## Nucleosome assembly protein (NAP1) in Saccharomyces cerevisiae

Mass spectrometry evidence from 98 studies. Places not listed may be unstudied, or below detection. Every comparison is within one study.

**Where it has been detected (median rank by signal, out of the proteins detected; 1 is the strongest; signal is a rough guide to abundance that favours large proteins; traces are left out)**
colonies  rank 320 of 2500 (1 study)
meiotic cells  rank 440 of 2600 (1 study)
cultured cells  rank 550 of 2900 (88 studies, middle half 420 to 680)

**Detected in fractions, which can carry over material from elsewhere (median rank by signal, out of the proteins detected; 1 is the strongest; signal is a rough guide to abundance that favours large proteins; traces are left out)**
cultured cells, soluble fraction  rank 310 of 2700 (2 studies, 300 to 320)
cultured cells, insoluble fraction  rank 390 of 3000 (2 studies, 360 to 420)
cultured cells, nucleus  rank 510 of 3300 (1 study)
cultured cells, cytosol  rank 460 of 2600 (1 study)
cultured cells, chromatin  rank 750 of 4300 (2 studies, 620 to 880)
cultured cells, 78,000 g pellet  rank 720 of 2800 (1 study)
cultured cells, 24,000 g pellet  rank 830 of 3400 (1 study)
cultured cells, 12,000 g pellet  rank 870 of 3600 (1 study)
cultured cells, 1,000 g pellet  rank 1000 of 3900 (1 study)
cultured cells, 6,000 g pellet  rank 1000 of 4000 (1 study)
cultured cells, mitochondria  rank 1000 of 3500 (2 studies, 800 to 1200)

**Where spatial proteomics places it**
cytosol  yeast cells

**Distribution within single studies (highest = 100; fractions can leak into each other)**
fractions of cultured cells: whole 100, crude membranes 45, carbonate-washed membranes 39, ER membranes, Rtn1 immunoisolation 35
fractions of cultured cells: cytosol 100, 1,000 g pellet 51, 6,000 g pellet 46, 12,000 g pellet 46, down to 78,000 g pellet 39

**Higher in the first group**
37 °C vs 23 °C in wild type, in mitochondria isolated from Saccharomyces cerevisiae YPH499 cells: 1.6x (n=4)

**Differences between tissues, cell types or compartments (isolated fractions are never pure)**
Elo3-isolated ER membranes vs whole cell lysate, in Saccharomyces cerevisiae cells expressing Elo3 bait grown in SCD complete medium: 1.7x lower (n=3)
Rtn1-isolated ER membranes vs whole cell lysate, in Saccharomyces cerevisiae cells expressing Rtn1 bait grown in SCD complete medium: 1.7x lower (n=3)

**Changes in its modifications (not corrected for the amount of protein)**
S140 phosphorylation (P25293): starvation vs exponential growth, in Saccharomyces cerevisiae BY4741 cells: 1.7x lower (n=2)
S177 phosphorylation (P25293): starvation vs exponential growth, in Saccharomyces cerevisiae BY4741 cells: 2x lower (n=2)
S27 phosphorylation (P25293): rapamycin for 1 h vs untreated, in npr1 deletion cells, in Saccharomyces cerevisiae cells grown in synthetic dextrose complete medium: 5.7x lower (n=3)
S27 phosphorylation (P25293): nitrogen starvation vs exponential growth, wild type, in Saccharomyces cerevisiae wild-type cells grown in synthetic dextrose complete medium: 1.7x higher (n=6)
S69 phosphorylation (P25293): nitrogen starvation vs exponential growth, wild type, in Saccharomyces cerevisiae wild-type cells grown in synthetic dextrose complete medium: 1.7x higher (n=6)
S82 phosphorylation (P25293): rapamycin for 1 h vs untreated, in npr1 deletion cells, in Saccharomyces cerevisiae cells grown in synthetic dextrose complete medium: 1.6x higher (n=3)
S82 phosphorylation (P25293): starvation vs exponential growth, in Saccharomyces cerevisiae BY4741 cells: 5.6x higher (n=2)
T20 phosphorylation (P25293): rapamycin for 1 h vs untreated, in npr1 deletion cells, in Saccharomyces cerevisiae cells grown in synthetic dextrose complete medium: 2.3x lower (n=3)
T20 phosphorylation (P25293): 8 days of starvation vs exponential growth, both untreated, in Saccharomyces cerevisiae cells grown in SD medium: 10x higher (n=3)
T20 phosphorylation (P25293): starvation vs exponential growth, in Saccharomyces cerevisiae BY4741 cells: 3.1x higher (n=2)
T24 phosphorylation (P25293): starvation vs exponential growth, in Saccharomyces cerevisiae BY4741 cells: 2.5x lower (n=2)